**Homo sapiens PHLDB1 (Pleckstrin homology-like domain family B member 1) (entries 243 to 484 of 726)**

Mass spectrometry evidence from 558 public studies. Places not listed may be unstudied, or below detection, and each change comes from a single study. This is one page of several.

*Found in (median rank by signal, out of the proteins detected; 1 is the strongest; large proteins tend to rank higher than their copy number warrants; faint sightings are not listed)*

  Merkel cell carcinoma xenograft tumor (Homo sapiens with Mus musculus) | #4200 of 11000 (1 study)
  carotid atherosclerotic plaque | #2700 of 4400 (1 study)
  colon mucosa | #2800 of 4600 (2 studies, 2200 to 3300)
  dermal microvascular endothelial cells | #3400 of 6700 (2 studies, 2100 to 4600)
  colon | #2700 of 4400 (5 studies, 2300 to 3000)
  occipital artery | #2700 of 4200 (1 study)
  HaCaT cells (Homo sapiens with Human alphaherpesvirus 1) | #3100 of 5800 (1 study)
  colorectal tumor | #3700 of 8000 (2 studies, 3600 to 3800)
  RKO cells | #3500 of 7000 (1 study)
  pancreatic cancer cells | #3000 of 5100 (2 studies, 2800 to 3200)
  cortical organoids | #3100 of 5400 (2 studies, 2800 to 3300)
  kidney cortex | #3300 of 6200 (1 study)
  PANC-1 cells | #3700 of 7800 (3 studies, 2700 to 4300)
  iPSC-derived dopaminergic neurons | #3900 of 8800 (1 study)
  MDA-MB-468 cells | #3900 of 8800 (2 studies, 3700 to 4100)
  BT-549 cells | #3600 of 7500 (1 study)
  ovarian carcinoma | #2800 of 4400 (1 study)
  retinal pigment epithelium | #3600 of 7100 (1 study)
  GAMG cells | #3600 of 7000 (2 studies, 3200 to 3900)
  A375 cells | #3400 of 6200 (10 studies, middle half 2900 to 3800)
  thyroid gland | #2700 of 4100 (2 studies, 2700 to 2800)
  SW620 cells | #3700 of 7300 (2 studies, 2800 to 4600)
  exocrine pancreas | #3500 of 6700 (1 study)
  KBM-7 cells | #3700 of 7500 (1 study)
  medulloblastoma | #3800 of 7700 (2 studies, 3300 to 4300)
  pluripotent stem cell-derived neurons | #2800 of 4100 (1 study)
  VL-17A cells | #3400 of 6100 (1 study)
  SNU-387 cells | #3500 of 6300 (2 studies, 2800 to 4100)
  AC16 cells (Homo sapiens with Severe acute respiratory syndrome coronavirus 2) | #2900 of 4400 (1 study)
  DAOY cells | #3700 of 7000 (1 study)
  liver spheroids | #3400 of 5900 (1 study)
  perirhinal cortex | #3100 of 4900 (1 study)
  bronchial epithelial cells | #3200 of 5500 (1 study)
  endothelial cells | #2900 of 4300 (1 study)
  Capan-2 cells | #3100 of 4900 (1 study)
  HL-60 cells | #3400 of 5900 (1 study)
  iPSC-derived cardiomyocytes | #3600 of 6500 (3 studies, 1900 to 5900)
  K029A cells | #3600 of 6600 (1 study)
  iPSC-derived cortical neurons | #3300 of 5500 (2 studies, 2300 to 4400)
  interventricular septum | #3300 of 5400 (1 study)
  LS180 cells | #4700 of 11000 (1 study)
  SH-SY5Y cells | #3900 of 7500 (11 studies, middle half 3000 to 4200)
  colon cancer cells | #3600 of 6100 (1 study)
  HCT116 cells | #3900 of 7400 (9 studies, middle half 2800 to 4100)
  cerebral organoids | #3800 of 6800 (5 studies, 3500 to 4600)
  SK-N-BE(2) cells | #3700 of 6600 (2 studies, 3600 to 3800)
  HepG2 cells | #4200 of 8200 (8 studies, middle half 3200 to 5300)
  choroid plexus organoids | #3700 of 6300 (1 study)
  induced pluripotent stem cells | #4100 of 7800 (10 studies, middle half 3000 to 4800)
  NCI-H2030 cells | #4100 of 7900 (1 study)
  Huh7 cells | #4000 of 7700 (6 studies, 2900 to 4800)
  OECM-1 cells | #3800 of 6700 (1 study)
  LNCaP AI cells | #3800 of 6700 (1 study)
  GP2d cells | #3600 of 6200 (1 study)
  OVCAR-8 cells | #3800 of 6600 (1 study)
  tumor pericytes | #3500 of 5600 (1 study)
  high-grade glioma | #3100 of 4600 (1 study)
  transplanted colon organoids | #3200 of 4700 (1 study)
  SKOV3-IP1 cells | #3700 of 6300 (1 study)
  Huh7 cells (Homo sapiens with SARS coronavirus) | #3700 of 6500 (1 study)
  THP-1 cells | #3700 of 6200 (3 studies, 970 to 4300)
  cultured breast cell line | #3900 of 6900 (1 study)
  EBC-1 cells | #4000 of 7100 (1 study)
  HAP1 cells | #4000 of 7100 (1 study)
  MIA PaCa-2 cells | #4100 of 7300 (2 studies, 2500 to 5600)
  NCI-H660 cells | #4600 of 9500 (1 study)
  cerebral cortex | #3800 of 6200 (2 studies, 3300 to 4200)
  A549 cells | #4300 of 8000 (9 studies, middle half 3900 to 5200)
  Ishikawa cells | #3900 of 6800 (1 study)
  IGROV1 cells | #3500 of 5200 (1 study)
  Caco-2 cells (Homo sapiens with Severe acute respiratory syndrome coronavirus 2) | #3800 of 6100 (2 studies, 2800 to 4800)
  EGI-1 cells | #3700 of 5800 (1 study)
  bladder cancer cell lines | #3400 of 4900 (1 study)
  ovarian tumor | #4200 of 7300 (3 studies, 2500 to 4400)
  stem cell-derived cerebral organoids | #3600 of 5600 (1 study)
  iPSC-derived neurons | #4400 of 8200 (2 studies, 3700 to 5100)
  HUVEC-CS cells | #3800 of 5900 (1 study)
  K562 cells | #4300 of 7500 (8 studies, middle half 3700 to 4300)
  CA1 region of hippocampus | #3600 of 5300 (1 study)
  OVSAHO cells | #3500 of 5000 (1 study)
  T47D cells | #3900 of 6400 (2 studies, 3400 to 4500)
  MCF7 cells | #4500 of 8200 (4 studies, 1600 to 5300)
  NCI-H1975 cells | #4400 of 7900 (1 study)
  pancreatic islets | #3800 of 5800 (2 studies, 3300 to 4300)
  22Rv1 cells | #4300 of 7300 (1 study)
  A549 cells (Homo sapiens with Simian adenovirus Y25 with Severe acute respiratory syndrome coronavirus 2) | #4000 of 6400 (1 study)
  temporal cortex | #3700 of 5300 (1 study)
  esophagus | #3800 of 5800 (3 studies, 1100 to 4100)
  Huh7 cells (Homo sapiens with MERS coronavirus) | #4200 of 6900 (1 study)
  SK-MEL-2 cells | #4500 of 8000 (1 study)
  T24 cells | #3900 of 5700 (3 studies, 1600 to 3900)
  liver metastasis | #4300 of 7000 (1 study)
  SK-MEL-147 cells | #4600 of 8000 (1 study)
  A549-ACE2 cells | #4100 of 6300 (1 study)
  iPSC-derived cardiac cells | #4300 of 6800 (1 study)
  pancreas | #4100 of 6200 (1 study)
  iPSC-derived macrophages | #5100 of 9100 (1 study)
  iPSC-derived midbrain dopaminergic neurons | #4400 of 6800 (2 studies, 4200 to 4500)
  LPS141 cells | #4800 of 8200 (1 study)
  Calu-3 cells (Homo sapiens with Severe acute respiratory syndrome coronavirus 2) | #4600 of 7400 (1 study)
  A549-hACE2 cells (Homo sapiens with Severe acute respiratory syndrome coronavirus 2) | #4400 of 6700 (1 study)
  liver | #4700 of 7500 (2 studies)
  colon organoids | #4700 of 7500 (1 study)
  hESC-derived organoids | #4600 of 7200 (1 study)
  organotypic epidermis | #4500 of 6700 (1 study)
  A549-hACE2 cells | #4500 of 6700 (1 study)
  A549-ACE2 cells (Homo sapiens with Severe acute respiratory syndrome coronavirus 2) | #4300 of 6300 (1 study)
  HEK293T cells | #4800 of 7600 (7 studies, 2900 to 5800)
  VCaP cells | #4700 of 7100 (1 study)
  HEK293 cells | #4900 of 7700 (9 studies, middle half 4100 to 5300)
  H1299 cells | #4800 of 7500 (2 studies, 4600 to 5100)
  PC-3 cells | #5100 of 8300 (2 studies, 4900 to 5300)
  SU.86.86 cells | #5000 of 7900 (1 study)
  DLD-1 cells | #5400 of 8900 (3 studies, 2600 to 5600)
  BLM cells | #5000 of 7700 (1 study)
  MCF10A cells | #4900 of 7400 (3 studies, 4800 to 5900)
  cultured cancer cells | #5300 of 8300 (1 study)
  NALM-6 cells | #5300 of 8100 (1 study)
  trophectoderm-like cells | #5600 of 8600 (1 study)
  LNCaP cells | #5800 of 8800 (1 study)
  A431 cells | #5500 of 7900 (1 study)
  TT cells | #5600 of 8100 (1 study)

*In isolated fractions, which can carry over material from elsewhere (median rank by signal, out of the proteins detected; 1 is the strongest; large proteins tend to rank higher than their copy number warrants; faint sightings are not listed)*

  fibroblasts, organelles (Homo sapiens with Murine respirovirus) | #550 of 6700 (1 study)
  adipocytes, mitochondria | #310 of 2000 (1 study)
  fibroblasts, organelles | #680 of 6700 (1 study)
  Huh7 cells, cytoplasm | #640 of 5700 (1 study)
  fibroblasts, cytosol | #690 of 6100 (1 study)
  glioblastoma cells, mitochondria-associated membranes | #870 of 7500 (1 study)
  fibroblasts, nucleus (Homo sapiens with Murine respirovirus) | #910 of 6600 (1 study)
  fibroblasts, cytosol (Homo sapiens with Murine respirovirus) | #880 of 5900 (1 study)
  iPSC-derived astrocytes, extracellular vesicles | #710 of 3600 (1 study)
  fibroblasts, nucleus | #1000 of 6600 (1 study)
  engineered vascular tissue, ECM-enriched extract (guanidine) | #1100 of 7800 (1 study)
  iPSC-derived astrocytes, extracellular vesicles (Homo sapiens with JC polyomavirus) | #900 of 3600 (1 study)
  angular gyrus, sarkosyl-insoluble fraction | #1500 of 7500 (1 study)
  cerebral cortex, microvessels | #1300 of 6100 (1 study)
  engineered vascular tissue, soluble extract | #1600 of 8100 (1 study)
  spinal cord, synaptoneurosomes | #1400 of 5500 (1 study)
  foreskin fibroblasts, cytoplasm | #1600 of 5900 (1 study)
  IMR-90 cells, insoluble fraction | #1900 of 7300 (1 study)
  iPSC-derived cardiac fibroblast matrix, decellularized extracellular matrix | #1700 of 5700 (1 study)

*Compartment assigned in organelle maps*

  nucleus | U2OS cells, CFBE41o- cells
  plasma membrane | HFFF2 cells, fibroblasts, HEK293 cells
  cytoplasm | MRC-5 cells, fibroblasts

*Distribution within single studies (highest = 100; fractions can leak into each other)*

  biliary tract cancer cell lines 100, kidney cancer cell lines 65, central nervous system cancer cell lines 54, thyroid cancer cells 54, down to haematopoietic and lymphoid cancer cell lines 16
  MDA-MB-453 cells 100, HCC1937 cells 66, MDA-MB-231 cells 61, SUM185PE cells 55, down to HCC1599 cells 35
  liver sinusoidal endothelial cells 100, hepatic stellate cells 75
  foreskin fibroblasts 100, embryoid bodies 58, induced pluripotent stem cells 50
  HT-29 cells 100, induced pluripotent stem cells 74, RKO cells 23
  foreskin fibroblasts 100, embryoid bodies 47, embryonic stem cells 46
  foreskin fibroblasts 100, embryonic stem cells 34, embryoid bodies 31
  SH-4 cells 100, A375 cells 90, RPMI-7951 cells 64, SK-MEL-1 cells 55, down to G-361 cells 21
  TMD5 cells 100, MHH-CALL-2 cells 86, SUP-B15 cells 72, RPMI-8402 cells 59, down to MOLT-14 cells 7
  HUVEC 100, iPSC-derived endothelial cells 72, induced pluripotent stem cells 15
  vertebra 100, skull 38, pelvis 24
  adipocytes 100, white adipose tissue 96, stromal vascular fraction 14
  RPE1 cells 100, U2OS cells 84, HCT116 cells 32, HEK293T cells 29
  HLE cells 100, HLF cells 97, Hep3B cells 67, SNU-387 cells 62, down to HuH-1 cells 1
  NCI-H2030 cells 100, NCI-H1975 cells 84, SK-MEL-2 cells 80, SK-MEL-147 cells 75, down to MCF7 cells 17
  SW1990 cells 100, PANC-1 cells 61, Panc 10.05 cells 48, MIA PaCa-2 cells 18, down to HPAC cells 11
  U2OS cells 100, GAMG cells 27, RKO cells 8, HEK293 cells 7, down to A549 cells 1
  HLE cells 100, HLF cells 96, PH5CM-LTb1 cells 74, Hep3B cells 67, down to HuH-1 cells 1

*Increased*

  human acute myeloid leukaemia cells; TGS1 knockdown vs control shRNA: 1.5× (n=3)
  human ASC/TERT1 adipose-derived mesenchymal stem cells carrying an empty vector; osteogenic induction for 14 days vs growth medium (day 0), mock control cells: 1.7× (n=3)
  human ASC/TERT1 adipose-derived mesenchymal stem cells carrying a control shRNA vector; osteogenic induction for 14 days vs growth medium (day 0), control shRNA cells: 2.7× (n=3)
  frontal cortex tissue homogenates from human donors; cerebral amyloid angiopathy vs non-demented controls (Braak 0-3): 2× (n=5)
  human hiPSC-derived Ngn2-induced neurons vs human hiPSCs; Ngn2-induced neurons (18 days) vs hiPSCs: 1.8× (n=2)
  human iPSC-derived endothelial cells vs human induced pluripotent stem cells; iPSC-derived endothelial cells (day 21) vs undifferentiated iPSCs: 4.7× (n=3)
  human K029A melanoma cells; chronic BRAF-inhibitor resistant vs parental, both DMSO-treated: 2.9× (n=3)
  culture medium of human kidney PDGFRβ+ mesenchymal cells; TGF-β1 (48 h) vs untreated: 1.4× (n=3)
  culture medium of human kidney PDGFRβ+ mesenchymal cells; TGF-β1 (72 h) vs untreated: 1.6× (n=3)
  human LX2 hepatic stellate cells; TGFb vs serum-free medium alone: 2× (n=3)
  human LX-2 hepatic stellate cell line lysates; TGF-β1 vs untreated: 2.3× (n=6)
  human MCF10A cells; TGF-β1 (10 days) vs untreated: 3.8× (n=2)
  primary human myotubes differentiated in culture from skeletal muscle myoblasts in serum-free medium; day 10 vs day 1 of differentiation, without IGF1: 2.2× (n=4)
  human NCI-H1975 lung carcinoma cells; TGF-beta (24 h) vs unstimulated: quantified only in H1975 TGF-beta (n=3)
  human OVCAR3 ovarian cancer cells; wheldone (1 µM, 24 h) vs DMSO: 1.6× (n=3)
  human induced pluripotent stem cell-derived retinal pigment epithelium monolayers; 48 h after enzymatic dissociation vs undissociated monolayer: 1.5× (n=3)
  human SEM B-cell acute lymphoblastic leukemia cells carrying an auxin-inducible degron on CTCF; CTCF degradation by IAA (24 h) vs untreated: 1.4× (n=3)
  human SEM B-cell acute lymphoblastic leukemia cells carrying an auxin-inducible degron on CTCF; CTCF degradation by IAA (48 h) vs untreated: 1.5× (n=3)
  human SH-SY5Y neuroblastoma cells; FT671 vs DMSO, undifferentiated: 1.8× (n=3)
  human naive pluripotent stem cells differentiated in 2D culture toward trophectoderm; 2% DMSO vs N2B27 medium without DMSO: 1.8×
  chromatin fraction of human U2OS cells; H2O2 (5 min) vs untreated: 2.8× (n=4)
  chromatin fraction of human U2OS cells; H2O2 (20 min) vs untreated: 1.9× (n=4)
  human umbilical vein endothelial cells (HUVEC) cultured under flow or static conditions; laminar shear stress vs static: 1.7× (n=4)
  human umbilical vein endothelial cells (HUVEC) cultured under flow or static conditions; oscillatory shear stress vs static: 1.8× (n=4)
  tissue-engineered human veins; reconditioning with whole blood vs decellularized: 1.4× (n=15)

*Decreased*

  human 22Rv1 prostate cancer cells vs human RWPE-1 benign prostate epithelial cells; 22Rv1 prostate cancer cells vs benign RWPE-1 cells, both in MEM: 2.1× (n=3)
  human A549 cells; influenza A virus infection (18 h) vs mock: 1.7× (n=3)
  adrenal gland tissue from children; adrenocortical tumour vs normal adrenal tissue: 2.1× (n=32)
  primary human brain astrocytes cultured from healthy cortical tissue; SARS-CoV-2 infection vs mock: 1.3× (n=3)
  primary human brain astrocytes cultured from healthy cortical tissue; HIV-1 and SARS-CoV-2 co-infection vs mock: 1.5× (n=3)
  primary human brain microvascular endothelial cells expanded in culture; 100 µM paraquat (24 h) vs untreated: 2.1× (n=3)
  primary normal human bronchial epithelial cells (NHBE) grown in culture; DZNep vs vehicle, mock-infected: 1.9× (n=6)
  primary normal human bronchial epithelial cells (NHBE) grown in culture; SARS-CoV infection vs mock, both vehicle-treated: 2.7× (n=6)
  primary normal human bronchial epithelial cells (NHBE) grown in culture; SARS-CoV-2 infection vs mock, both vehicle-treated: 1.9× (n=6)
  colon tissue from colorectal cancer patients; colorectal cancer tumor vs adjacent normal tissue: 1.5× (n=45)
  10-week cortical organoids differentiated from human induced pluripotent stem cells vs human induced pluripotent stem cells (UCLiOO017-A-1 line); cortical organoids (BrainPhys medium) vs undifferentiated iPSCs: 1.8× (n=3)
  cultured human cells; covalent PIN1 inhibitor CL41 vs DMSO: 1.3× (n=2)
  human neocortex-derived neuroepithelial stem cell cultures; 30 days of differentiation vs undifferentiated stem cells: 2× (n=3)
  human neocortex-derived neuroepithelial stem cell cultures; 60 days of differentiation vs undifferentiated stem cells: 2.4× (n=3)
  human neocortex-derived neuroepithelial stem cell cultures; 90 days of differentiation vs undifferentiated stem cells: 2.1× (n=3)
  patient-derived GNS166 glioma stem cells cultured as adherent neural stem cell cultures; 5 µM FRB56 vs untreated: 1.6× (n=4)
  human HCT116 colorectal cancer cells; BRG1 knockout after 8 months vs early time point: 1.3× (n=2)
  human HCT-116 colon cancer cells; CB039 (24 h) vs DMSO: 1.5× (n=4)
  human HCT116 cells; indisulam (24 h) vs DMSO: 2.1× (n=6)
  human Hep3B hepatoma cells with endogenous PNPLA3 (HiBiT-tagged); PNPLA3-I148M vs wild-type PNPLA3, both treated with oleic acid for 16 h: 1.4× (n=8)
  human HFF-1 foreskin fibroblasts; HCMV infection (72 h) vs mock, in wild-type cells: 1.6× (n=4)
  human HFF-1 foreskin fibroblasts; HCMV infection (48 h) vs mock, in ZAP knockout cells: 1.6× (n=4)
  human HFF-1 foreskin fibroblasts; HCMV infection (72 h) vs mock, in ZAP knockout cells: 1.9× (n=4)
  human HMC3 microglial cells; narciclasine (24 h) vs DMSO: 2× (n=3)
  human HMC3 microglial cells; Torin2 (24 h) vs DMSO: 1.9× (n=3)
  induced hepatocytes differentiated from human iPSCs in culture vs human induced pluripotent stem cells; induced hepatocytes vs iPSCs, both control: quantified only in iPSC control (n=5)
  H9 human embryonic stem cells differentiating into induced neurons by NGN2 induction; day 1 vs day 0 of neuronal differentiation: 1.6× (n=2)
  H9 human embryonic stem cells differentiating into induced neurons by NGN2 induction; day 2 vs day 0 of neuronal differentiation: 1.9× (n=2)
  H9 human embryonic stem cells differentiating into induced neurons by NGN2 induction; day 4 vs day 0 of neuronal differentiation: 1.8× (n=2)
  H9 human embryonic stem cells differentiating into induced neurons by NGN2 induction; day 6 vs day 0 of neuronal differentiation: 1.6× (n=2); this study has 3 more such comparisons
  human iPSC-derived cells carrying doxycycline-inducible NGN2, cultured feeder-free; day 7 of neuronal induction vs undifferentiated iPSCs: 1.8× (n=3)
  human induced pluripotent stem cells 201B7 vs human dermal fibroblasts HDF1388 in culture; iPSC 201B7 vs parental dermal fibroblasts: 5.9× (n=3)
  infrarenal abdominal aorta tissue from human adults; aneurysm tissue without thrombus vs control aorta: 3.8× (n=5)
  small extracellular vesicles from the supernatant of human iPSC-derived astrocytes; JC polyomavirus infection (day 14) vs mock infection: 2.1× (n=4)
  small extracellular vesicles from the supernatant of human iPSC-derived astrocytes; JC polyomavirus infection (day 21) vs mock infection: 2.3× (n=4)
  small extracellular vesicles from the supernatant of human iPSC-derived astrocytes; JC polyomavirus infection (day 28) vs mock infection: 2.4× (n=4)
  small extracellular vesicles from the supernatant of human iPSC-derived astrocytes; TNFα and IL-1β stimulation (14 days) vs unstimulated: 2.2× (n=5)
  human KOLF2.1J iPSCs differentiated into neurons in culture; day 3 of neuronal differentiation vs undifferentiated iPSCs: 2.4× (n=5)
  human KOLF2.1J iPSCs differentiated into neurons in culture; day 7 of neuronal differentiation vs undifferentiated iPSCs: 2.3× (n=5)
  human KOLF2.1J iPSCs differentiated into neurons in culture; day 10 of neuronal differentiation vs undifferentiated iPSCs: 1.6× (n=5)
  human KOLF2.1J iPSCs differentiated into neurons in culture; day 14 of neuronal differentiation vs undifferentiated iPSCs: 1.5× (n=5)
  human Ff-I01 iPSCs differentiated into hepatocyte-like cells in 2D culture; day 4 of differentiation vs day 0 iPSCs: 2.6× (n=2)
  human Ff-I01 iPSCs differentiated into hepatocyte-like cells in 2D culture; day 7 of differentiation vs day 0 iPSCs: 2.4× (n=3)
  human Ff-I01 iPSCs differentiated into hepatocyte-like cells in 2D culture; day 9 of differentiation vs day 0 iPSCs: 1.5× (n=3)
  human Ff-I01 iPSCs differentiated into hepatocyte-like cells in 2D culture; day 17 of differentiation vs day 0 iPSCs: 2.6× (n=2)
  human Ff-I01 iPSCs differentiated into hepatocyte-like cells in 2D culture; day 21 of differentiation vs day 0 iPSCs: 2.4× (n=3)
  fresh-frozen tumour tissue from patients with liver or bile duct cancers; hepatocellular carcinoma vs intrahepatic cholangiocarcinoma on normal liver: 9.6× (n=6)
  human LNCaP prostate cancer cells vs human RWPE-1 benign prostate epithelial cells; LNCaP prostate cancer cells vs benign RWPE-1 cells, both in MEM: 1.8× (n=3)
  human MCF7 breast cancer cells; tamoxifen-resistant (TAMR) cells with 4-hydroxytamoxifen vs parental cells in normal medium: quantified only in parental (n=3)
  human MCF7 breast cancer cells; long-term estrogen deprivation vs parental regular medium: 1.7× (n=3)
  human MDA-MB-231 triple-negative breast cancer cells; TR-57 (150 nM, 48 h) vs DMSO vehicle: 1.8× (n=11)
  human MDA-MB-231 breast cancer cells; WEHI-092 (10 µM, 24 h) vs DMSO: 2× (n=5)
  human MDA-MB-231 breast cancer cells; WEHI-092 (24 h) vs DMSO: 2× (n=5)
  human MIA PaCa-2 pancreatic cancer cells; JPH203 vs untreated: 1.3× (n=3)
  human NCI-H1944 lung adenocarcinoma cells; IFN-γ (48 h) vs no IFN-γ, both with negative control siRNA: 1.3× (n=3)